Morphine (100 µM, 24 h) versus untreated primary human brain microvascular endothelial cells

Primary human brain microvascular endothelial cells, which form the blood–brain barrier, were exposed to morphine in serum-free medium for 24 hours, with medium and drug renewed daily. Untreated control cells received water. Morphine is an opioid analgesic acting mainly through the μ-opioid receptor, and the study asked whether it disturbs the redox balance of brain endothelium.

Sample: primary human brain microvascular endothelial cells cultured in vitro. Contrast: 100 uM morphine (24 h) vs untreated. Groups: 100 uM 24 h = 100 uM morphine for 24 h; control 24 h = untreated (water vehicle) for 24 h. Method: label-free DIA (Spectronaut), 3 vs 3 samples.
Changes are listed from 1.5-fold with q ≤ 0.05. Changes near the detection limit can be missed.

Of 4031 proteins tested, 1 was higher and none lower in “100 uM 24 h” than in “control 24 h”.

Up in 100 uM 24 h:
- HMOX1 [2.3x, 3/3 agree]

Heme oxygenase 1 rises. It is a classic target of the Nrf2 oxidative-stress response, and it catalyses the breakdown of heme to biliverdin, carbon monoxide and iron.